== Incenp (Inner centromere protein), Rattus norvegicus ==

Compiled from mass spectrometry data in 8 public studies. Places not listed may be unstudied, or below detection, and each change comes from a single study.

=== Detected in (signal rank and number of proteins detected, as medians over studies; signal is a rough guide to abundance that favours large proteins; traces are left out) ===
- R28 cells — #1100 of 4200 (1 study)
- heart primordium — #1900 of 7200 (1 study)
- INS-1 cells — #2200 of 5000 (1 study)
- primitive heart tube — #2700 of 7100 (1 study)
- oligodendrocyte precursor cells — #2000 of 3400 (1 study)
- INS-1E cells — #5500 of 10000 (1 study)

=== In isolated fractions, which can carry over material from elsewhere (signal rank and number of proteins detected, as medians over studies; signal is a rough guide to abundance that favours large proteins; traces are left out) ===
- INS-1E cells, nucleus — #2300 of 9300 (1 study)

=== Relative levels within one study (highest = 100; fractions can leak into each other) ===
- fractions of INS-1E cells: nucleus 100, whole 20, membranes 12

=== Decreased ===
- rat INS-1E insulinoma cells; thapsigargin 200 nM (16 h) vs untreated: 1.7-fold (n=2)
- rat INS-1E insulinoma cells; thapsigargin 200 nM (24 h) vs untreated: 1.6-fold (n=2)
- rat INS-1E insulinoma cells; palmitate 0.4 mM (24 h) vs untreated: 1.7-fold (n=2)
- membrane-enriched fraction of rat L6 myoblast cell line differentiated into myotubes; 1 day of differentiation vs undifferentiated myoblasts: 1.3-fold (n=3)
- membrane-enriched fraction of rat L6 myoblast cell line differentiated into myotubes; 3 days of differentiation vs undifferentiated myoblasts: 2.3-fold (n=3)
- membrane-enriched fraction of rat L6 myoblast cell line differentiated into myotubes; 7-day myotubes vs undifferentiated myoblasts: 3.6-fold (n=3)

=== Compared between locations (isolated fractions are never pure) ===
- Rattus norvegicus INS-1E cells; membrane fraction vs total lysate: 1.9-fold lower (n=3)
- Rattus norvegicus INS-1E cells; nucleus vs total lysate: 4.7-fold higher (n=3)

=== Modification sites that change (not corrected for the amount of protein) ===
- S232 phosphorylation (D3ZXY1): differentiated rat L6 myotubes; hyperosmotic stress vs untreated: 3.8-fold lower (n=3)